# Small ribosomal subunit protein bS16 (rpsP) in Pseudomonas aeruginosa

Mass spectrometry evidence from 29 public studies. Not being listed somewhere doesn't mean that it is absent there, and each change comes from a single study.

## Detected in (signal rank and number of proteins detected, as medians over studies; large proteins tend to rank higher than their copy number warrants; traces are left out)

- intracellular in epithelial cells (Pseudomonas aeruginosa with Homo sapiens): no. 18 of 4200 (1 study)
- cultured cells (Pseudomonas aeruginosa with Pseudomonas phage WCHPA-P1): no. 44 of 3400 (1 study)
- cultured cells (Pseudomonas aeruginosa with Pseudomonas phage phiKZ): no. 76 of 3000 (2 studies, 58 to 93)
- cultured cells: no. 98 of 2500 (20 studies, middle half 76 to 180)
- cultured cells (Pseudomonas aeruginosa with Achromobacter xylosoxidans): no. 200 of 840 (1 study)
- pellicle biofilm: no. 920 of 1800 (1 study)

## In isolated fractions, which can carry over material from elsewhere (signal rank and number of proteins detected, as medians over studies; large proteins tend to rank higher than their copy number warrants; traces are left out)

- cultured cells, membranes: no. 20 of 3600 (1 study)
- cultured cells, soluble fraction: no. 16 of 2200 (1 study)
- cultured cells, outer membrane: no. 76 of 490 (1 study)
- cultured cells, extracellular vesicles: no. 160 of 1500 (2 studies, 38 to 280)
- cultured cells, polyphosphate granule-enriched pellet: no. 160 of 720 (1 study)

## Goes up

- nutrient-replete growth vs 48 h nitrogen starvation [Pseudomonas aeruginosa UCBPP-PA14 cells in MOPS minimal medium]: 3.6-fold (n=4)
- 10 µM D3 vs DMSO [Pseudomonas aeruginosa PAO1 cells]: 1.7-fold (n=4)

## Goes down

- 10 h vs 1 h of growth [Pseudomonas aeruginosa PA14 liquid cultures]: 2.3-fold (n=4)

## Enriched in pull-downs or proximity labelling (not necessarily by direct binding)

- heme probe IW02 vs DMSO [probe-labelled, biotin-enriched proteins from Pseudomonas aeruginosa PAO1 cells]: 2.1-fold (n=4)
- CyC32yne probe pull-down vs DMSO control pull-down [total lysate of Pseudomonas aeruginosa PAO1]: 4.4-fold (n=3)